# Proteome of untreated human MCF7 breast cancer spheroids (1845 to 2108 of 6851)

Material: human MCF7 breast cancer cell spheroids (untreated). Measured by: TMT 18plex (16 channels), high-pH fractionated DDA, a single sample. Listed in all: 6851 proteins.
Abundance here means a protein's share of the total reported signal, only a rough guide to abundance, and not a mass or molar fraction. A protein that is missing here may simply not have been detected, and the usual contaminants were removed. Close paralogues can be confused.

- VPS13A (Intermembrane lipid transfer protein VPS13A)	89 ppm
- NHERF2 (Na(+)/H(+) exchange regulatory cofactor NHE-RF2)	89 ppm
- GALE (UDP-glucose 4-epimerase)	89 ppm
- NAPG (Gamma-soluble NSF attachment protein)	88 ppm
- DHTKD1 (2-oxoadipate dehydrogenase complex component E1)	88 ppm
- ADI1 (Acireductone dioxygenase)	88 ppm
- TRIM26 (Tripartite motif-containing protein 26)	88 ppm
- ATXN10 (Ataxin-10)	88 ppm
- STAM (Signal transducing adapter molecule 1)	88 ppm
- SNX4 (Sorting nexin-4)	88 ppm
- AAMP (Angio-associated migratory cell protein)	88 ppm
- ARID1A (AT-rich interactive domain-containing protein 1A)	88 ppm
- RABEP2 (Rab GTPase-binding effector protein 2)	87 ppm
- PTMS (Parathymosin)	87 ppm
- RIGI (Antiviral innate immune response receptor RIG-I)	87 ppm
- ERBIN (Erbin)	87 ppm
- SBDS (Ribosome maturation protein SBDS)	87 ppm
- FRYL (Protein furry homolog-like)	87 ppm
- RUSF1 (RUS family member 1)	87 ppm
- AKAP13 (A-kinase anchor protein 13)	87 ppm
- BCAP29 (B-cell receptor-associated protein 29)	87 ppm
- CRK (Adapter molecule crk)	87 ppm
- CSTB (Cystatin-B)	87 ppm
- NUP88 (Nuclear pore complex protein Nup88)	87 ppm
- DBNL (Drebrin-like protein)	87 ppm
- STX3 (Syntaxin-3)	87 ppm
- NFKB2 (Nuclear factor NF-kappa-B p100 subunit)	87 ppm
- PRRC2A (Protein PRRC2A)	87 ppm
- DDX56 (Probable ATP-dependent RNA helicase DDX56)	87 ppm
- CLIC4 (Chloride intracellular channel protein 4)	87 ppm
- ZNF622 (Cytoplasmic 60S subunit biogenesis factor ZNF622)	86 ppm
- L2HGDH (L-2-hydroxyglutarate dehydrogenase, mitochondrial)	86 ppm
- LARS2 (Leucine--tRNA ligase, mitochondrial)	86 ppm
- EVL (Ena/VASP-like protein)	86 ppm
- MYO9B (Unconventional myosin-IXb)	86 ppm
- MRPS31 (Small ribosomal subunit protein mS31)	86 ppm
- EML4 (Echinoderm microtubule-associated protein-like 4)	86 ppm
- SNRNP40 (U5 small nuclear ribonucleoprotein 40 kDa protein)	86 ppm
- ITPR2 (Inositol 1,4,5-trisphosphate-gated calcium channel ITPR2)	86 ppm
- BCAT2 (Branched-chain-amino-acid aminotransferase, mitochondrial)	86 ppm
- ABCB6 (ATP-binding cassette sub-family B member 6)	86 ppm
- SLC44A2 (Choline transporter-like protein 2)	86 ppm
- OSBPL9 (Oxysterol-binding protein-related protein 9)	86 ppm
- MBOAT7 (Membrane-bound acylglycerophosphatidylinositol O-acyltransferase MBOAT7)	86 ppm
- FTH1 (Ferritin heavy chain)	86 ppm
- TSTD1 (Thiosulfate:glutathione sulfurtransferase)	86 ppm
- RBM17 (Splicing factor 45)	86 ppm
- ARFGAP1 (ADP-ribosylation factor GTPase-activating protein 1)	86 ppm
- PSME3IP1 (PSME3-interacting protein)	86 ppm
- NUFIP2 (FMR1-interacting protein NUFIP2)	85 ppm
- UBE2Q1 (Ubiquitin-conjugating enzyme E2 Q1)	85 ppm
- IDH3G (Isocitrate dehydrogenase [NAD] subunit gamma, mitochondrial)	85 ppm
- SEC11A (Signal peptidase complex catalytic subunit SEC11A)	85 ppm
- UBE3A (Ubiquitin-protein ligase E3A)	85 ppm
- NPLOC4 (Nuclear protein localization protein 4 homolog)	85 ppm
- IDH3B (Isocitrate dehydrogenase [NAD] subunit beta, mitochondrial)	85 ppm
- RPS23 (Small ribosomal subunit protein uS12)	85 ppm
- KIAA1217 (Sickle tail protein homolog)	85 ppm
- GOLGA1 (Golgin subfamily A member 1)	85 ppm
- ATP6V1B2 (V-type proton ATPase subunit B, brain isoform)	85 ppm
- NBAS (NBAS subunit of NRZ tethering complex)	85 ppm
- GLTP (Glycolipid transfer protein)	85 ppm
- TOR1A (Torsin-1A)	84 ppm
- LAD1 (Ladinin-1)	84 ppm
- RTF1 (RNA polymerase-associated protein RTF1 homolog)	84 ppm
- PLRG1 (Pleiotropic regulator 1)	84 ppm
- VPS53 (Vacuolar protein sorting-associated protein 53 homolog)	84 ppm
- GGA2 (ADP-ribosylation factor-binding protein GGA2)	84 ppm
- DNAJC1 (DnaJ homolog subfamily C member 1)	84 ppm
- APLP2 (Amyloid beta precursor like protein 2)	84 ppm
- AAGAB (Alpha- and gamma-adaptin-binding protein p34)	84 ppm
- CARMIL1 (F-actin-uncapping protein LRRC16A)	84 ppm
- EPS8L1 (Epidermal growth factor receptor kinase substrate 8-like protein 1)	84 ppm
- IAH1 (Isoamyl acetate-hydrolyzing esterase 1 homolog)	84 ppm
- MRPL3 (Large ribosomal subunit protein uL3m)	84 ppm
- CHMP5 (Charged multivesicular body protein 5)	84 ppm
- ARFIP1 (Arfaptin-1)	84 ppm
- COG6 (Conserved oligomeric Golgi complex subunit 6)	84 ppm
- ZFPL1 (Zinc finger protein-like 1)	84 ppm
- ATP9A (Probable phospholipid-transporting ATPase IIA)	83 ppm
- STXBP3 (Syntaxin-binding protein 3)	83 ppm
- PRDX3 (Thioredoxin-dependent peroxide reductase, mitochondrial)	83 ppm
- EIF3M (Eukaryotic translation initiation factor 3 subunit M)	83 ppm
- TRIM16 (Tripartite motif-containing protein 16)	83 ppm
- USP24 (Ubiquitin carboxyl-terminal hydrolase 24)	83 ppm
- AGR3 (Anterior gradient protein 3)	83 ppm
- M6PR (Cation-dependent mannose-6-phosphate receptor)	83 ppm
- C19orf53 (Leydig cell tumor 10 kDa protein homolog)	83 ppm
- SSR3 (Translocon-associated protein subunit gamma)	83 ppm
- PARP4 (Protein mono-ADP-ribosyltransferase PARP4)	83 ppm
- ELP1 (Elongator complex protein 1)	83 ppm
- ARMCX3 (Armadillo repeat-containing X-linked protein 3)	83 ppm
- ATP1B3 (Sodium/potassium-transporting ATPase subunit beta-3)	83 ppm
- ECI1 (Enoyl-CoA delta isomerase 1, mitochondrial)	83 ppm
- SURF4 (Surfeit locus protein 4)	83 ppm
- SNTB2 (Beta-2-syntrophin)	83 ppm
- DHX36 (ATP-dependent DNA/RNA helicase DHX36)	82 ppm
- NCAPH (Condensin complex subunit 2)	82 ppm
- PLBD2 (Putative phospholipase B-like 2)	82 ppm
- AKR7A2 (Aflatoxin B1 aldehyde reductase member 2)	82 ppm
- TPX2 (Targeting protein for Xklp2)	82 ppm
- PTP4A2 (Protein tyrosine phosphatase type IVA 2)	82 ppm
- MUC5B (Mucin-5B)	82 ppm
- GBA1 (Lysosomal acid glucosylceramidase)	82 ppm
- SDF2 (Stromal cell-derived factor 2)	82 ppm
- PRAF2 (PRA1 family protein 2)	82 ppm
- RPS26 (Small ribosomal subunit protein eS26)	82 ppm
- NBN (Nibrin)	82 ppm
- ACY1 (Aminoacylase-1)	82 ppm
- UBE2H (Ubiquitin-conjugating enzyme E2 H)	82 ppm
- GEMIN4 (Gem-associated protein 4)	82 ppm
- CAPZA2 (F-actin-capping protein subunit alpha-2)	82 ppm
- MTCH2 (Mitochondrial carrier homolog 2)	82 ppm
- NIT2 (Omega-amidase NIT2)	82 ppm
- NFU1 (NFU1 iron-sulfur cluster scaffold homolog, mitochondrial)	82 ppm
- TUBB6 (Tubulin beta-6 chain)	82 ppm
- ZW10 (Centromere/kinetochore protein zw10 homolog)	81 ppm
- AP3M1 (AP-3 complex subunit mu-1)	81 ppm
- MEPCE (7SK snRNA methylphosphate capping enzyme)	81 ppm
- PDLIM1 (PDZ and LIM domain protein 1)	81 ppm
- ZNF217 (Zinc finger protein 217)	81 ppm
- NDUFA8 (NADH dehydrogenase [ubiquinone] 1 alpha subcomplex subunit 8)	81 ppm
- LZIC (Protein LZIC)	81 ppm
- VRK1 (Serine/threonine-protein kinase VRK1)	81 ppm
- MTX1 (Metaxin-1)	81 ppm
- DUT (Deoxyuridine 5'-triphosphate nucleotidohydrolase, mitochondrial)	81 ppm
- CCDC93 (Coiled-coil domain-containing protein 93)	81 ppm
- TRIP12 (E3 ubiquitin-protein ligase TRIP12)	81 ppm
- SMU1 (WD40 repeat-containing protein SMU1)	81 ppm
- GABARAPL2 (Gamma-aminobutyric acid receptor-associated protein-like 2)	81 ppm
- UQCR10 (Cytochrome b-c1 complex subunit 9)	81 ppm
- ENSEMBL:ENSBTAP00000007350 ((Bos taurus) similar to Complement C4-A precursor)	81 ppm
- SYNGR2 (Synaptogyrin-2)	81 ppm
- ADAM10 (Disintegrin and metalloproteinase domain-containing protein 10)	81 ppm
- PSMD9 (26S proteasome non-ATPase regulatory subunit 9)	81 ppm
- PSAP (Prosaposin)	81 ppm
- MFAP1 (Microfibrillar-associated protein 1)	81 ppm
- CLPTM1 (Putative lipid scramblase CLPTM1)	80 ppm
- PUM1 (Pumilio homolog 1)	80 ppm
- THOC1 (THO complex subunit 1)	80 ppm
- PNPO (Pyridoxine-5'-phosphate oxidase)	80 ppm
- LEMD2 (LEM domain-containing protein 2)	80 ppm
- FNBP1L (Formin-binding protein 1-like)	80 ppm
- HSPA14 (Heat shock 70 kDa protein 14)	80 ppm
- GNA11 (Guanine nucleotide-binding protein subunit alpha-11)	80 ppm
- PNO1 (RNA-binding protein PNO1)	80 ppm
- CWC22 (Pre-mRNA-splicing factor CWC22 homolog)	80 ppm
- CNOT2 (CCR4-NOT transcription complex subunit 2)	80 ppm
- ARHGAP17 (Rho GTPase-activating protein 17)	80 ppm
- STX5 (Syntaxin-5)	80 ppm
- CYRIB (CYFIP-related Rac1 interactor B)	80 ppm
- RPAP3 (RNA polymerase II-associated protein 3)	80 ppm
- NUP62 (Nuclear pore glycoprotein p62)	79 ppm
- FUNDC2 (FUN14 domain-containing protein 2)	79 ppm
- RPS27 (Small ribosomal subunit protein eS27)	79 ppm
- HMGN2 (Non-histone chromosomal protein HMG-17)	79 ppm
- HEXIM1 (Protein HEXIM1)	79 ppm
- SARS2 (Serine--tRNA ligase, mitochondrial)	79 ppm
- ARID2 (AT-rich interactive domain-containing protein 2)	79 ppm
- LSM2 (U6 snRNA-associated Sm-like protein LSm2)	79 ppm
- DNAJB2 (DnaJ homolog subfamily B member 2)	79 ppm
- ACP1 (Low molecular weight phosphotyrosine protein phosphatase)	79 ppm
- TIMM50 (Mitochondrial import inner membrane translocase subunit TIM50)	79 ppm
- SMARCB1 (SWI/SNF-related matrix-associated actin-dependent regulator of chromatin subfamily B member 1)	78 ppm
- PAFAH1B2 (Platelet-activating factor acetylhydrolase IB subunit alpha2)	78 ppm
- WDR18 (WD repeat-containing protein 18)	78 ppm
- UBE2E1 (Ubiquitin-conjugating enzyme E2 E1)	78 ppm
- MAT2B (Methionine adenosyltransferase 2 subunit beta)	78 ppm
- UBE2K (Ubiquitin-conjugating enzyme E2 K)	78 ppm
- TBC1D15 (TBC1 domain family member 15)	78 ppm
- RAP1GDS1 (Rap1 GTPase-GDP dissociation stimulator 1)	78 ppm
- YARS2 (Tyrosine--tRNA ligase, mitochondrial)	78 ppm
- MOB3B (MOB kinase activator 3B)	78 ppm
- MTHFD2 (Bifunctional methylenetetrahydrofolate dehydrogenase/cyclohydrolase, mitochondrial)	78 ppm
- TMF1 (TATA element modulatory factor)	78 ppm
- SPINT2 (Kunitz-type protease inhibitor 2)	78 ppm
- ACAA1 (3-ketoacyl-CoA thiolase, peroxisomal)	78 ppm
- AP1S1 (AP-1 complex subunit sigma-1A)	78 ppm
- NDUFA4 (Cytochrome c oxidase subunit NDUFA4)	78 ppm
- WDR82 (WD repeat-containing protein 82)	78 ppm
- EXOC8 (Exocyst complex component 8)	78 ppm
- STK38 (Serine/threonine-protein kinase 38)	78 ppm
- TOMM34 (Mitochondrial import receptor subunit TOM34)	78 ppm
- IWS1 (Protein IWS1 homolog)	78 ppm
- RRS1 (Ribosome biogenesis regulatory protein homolog)	77 ppm
- MFN2 (Mitofusin-2)	77 ppm
- RABGAP1L (Rab GTPase-activating protein 1-like, isoform 10)	77 ppm
- XRCC1 (DNA repair protein XRCC1)	77 ppm
- UQCRH (Cytochrome b-c1 complex subunit 6, mitochondrial)	77 ppm
- CYB5R3 (NADH-cytochrome b5 reductase 3)	77 ppm
- MRPL37 (Large ribosomal subunit protein mL37)	77 ppm
- TBCC (Tubulin-specific chaperone C)	77 ppm
- POLD1 (DNA polymerase delta catalytic subunit)	77 ppm
- ALDH16A1 (Aldehyde dehydrogenase family 16 member A1)	77 ppm
- SNRPB (Small nuclear ribonucleoprotein-associated proteins B and B')	77 ppm
- HMGCS1 (Hydroxymethylglutaryl-CoA synthase, cytoplasmic)	77 ppm
- MARCKSL1 (MARCKS-related protein)	77 ppm
- SCYL2 (SCY1-like protein 2)	77 ppm
- LYAR (Cell growth-regulating nucleolar protein)	77 ppm
- DIABLO (Diablo IAP-binding mitochondrial protein)	77 ppm
- OTULIN (Ubiquitin thioesterase otulin)	77 ppm
- CCDC43 (Coiled-coil domain-containing protein 43)	77 ppm
- ERC1 (ELKS/Rab6-interacting/CAST family member 1)	76 ppm
- NELFA (Negative elongation factor A)	76 ppm
- DHFR (Dihydrofolate reductase)	76 ppm
- MTPAP (Poly(A) RNA polymerase, mitochondrial)	76 ppm
- PAF1 (RNA polymerase II-associated factor 1 homolog)	76 ppm
- USP39 (Ubiquitin carboxyl-terminal hydrolase 39)	76 ppm
- AFDN (Afadin)	76 ppm
- EWSR1 (RNA-binding protein EWS)	76 ppm
- MTHFD1L (Monofunctional C1-tetrahydrofolate synthase, mitochondrial)	76 ppm
- ELP2 (Elongator complex protein 2)	76 ppm
- GFRA1 (GDNF family receptor alpha-1)	76 ppm
- AVL9 (Late secretory pathway protein AVL9 homolog)	76 ppm
- ZYX (Zyxin)	76 ppm
- ARFGEF1 (Brefeldin A-inhibited guanine nucleotide-exchange protein 1)	76 ppm
- HAT1 (Histone acetyltransferase type B catalytic subunit)	76 ppm
- RALB (Ras-related protein Ral-B)	75 ppm
- EMC2 (ER membrane protein complex subunit 2)	75 ppm
- TARS2 (Threonine--tRNA ligase, mitochondrial)	75 ppm
- PIGT (GPI-anchor transamidase component PIGT)	75 ppm
- UBA3 (NEDD8-activating enzyme E1 catalytic subunit)	75 ppm
- MRPS9 (Small ribosomal subunit protein uS9m)	75 ppm
- NMI (N-myc-interactor)	75 ppm
- GOLPH3L (Golgi phosphoprotein 3-like)	75 ppm
- WASHC4 (WASH complex subunit 4)	75 ppm
- LARP4 (La-related protein 4)	75 ppm
- THYN1 (Thymocyte nuclear protein 1)	75 ppm
- VPS11 (Vacuolar protein sorting-associated protein 11 homolog)	75 ppm
- CTSA (Lysosomal protective protein)	75 ppm
- CPSF2 (Cleavage and polyadenylation specificity factor subunit 2)	75 ppm
- TPBG (Trophoblast glycoprotein)	75 ppm
- TRADD (Tumor necrosis factor receptor type 1-associated DEATH domain protein)	75 ppm
- FOXK1 (Forkhead box protein K1)	75 ppm
- PURB (Transcriptional regulator protein Pur-beta)	75 ppm
- TBL2 (Transducin beta-like protein 2)	75 ppm
- ITGA6 (Integrin alpha-6)	75 ppm
- STRN (Striatin)	75 ppm
- LAMC1 (Laminin subunit gamma-1)	75 ppm
- ACOT9 (Acyl-coenzyme A thioesterase 9, mitochondrial)	75 ppm
- AKAP8 (A-kinase anchor protein 8)	75 ppm
- NFKB1 (Nuclear factor NF-kappa-B p105 subunit)	75 ppm
- DSTN (Destrin)	74 ppm
- ASMTL (Probable bifunctional dTTP/UTP pyrophosphatase/methyltransferase protein)	74 ppm
- EDC3 (Enhancer of mRNA-decapping protein 3)	74 ppm
- MRPL19 (Large ribosomal subunit protein bL19m)	74 ppm
- BLMH (Bleomycin hydrolase)	74 ppm
- MTA1 (Metastasis-associated protein MTA1)	74 ppm
- SPINT1 (Kunitz-type protease inhibitor 1)	74 ppm
- RBBP5 (Retinoblastoma-binding protein 5)	74 ppm
- GNPDA1 (Glucosamine-6-phosphate deaminase 1)	74 ppm
- DPP7 (Dipeptidyl peptidase 2)	74 ppm
- SEH1L (Nucleoporin SEH1)	74 ppm
- ACSS2 (Acetyl-coenzyme A synthetase, cytoplasmic)	74 ppm
- PPT1 (Palmitoyl-protein thioesterase 1)	74 ppm
- SLIRP (SRA stem-loop-interacting RNA-binding protein, mitochondrial)	73 ppm
- LANCL1 (Glutathione S-transferase LANCL1)	73 ppm
- SCAMP3 (Secretory carrier-associated membrane protein 3)	73 ppm
- SYVN1 (E3 ubiquitin-protein ligase synoviolin)	73 ppm
- MMUT (Methylmalonyl-CoA mutase, mitochondrial)	73 ppm
- COPE (Coatomer subunit epsilon)	73 ppm
- GATAD2B (Transcriptional repressor p66-beta)	73 ppm
- MAN2B1 (Lysosomal alpha-mannosidase)	73 ppm
- NOC2L (Nucleolar complex protein 2 homolog)	73 ppm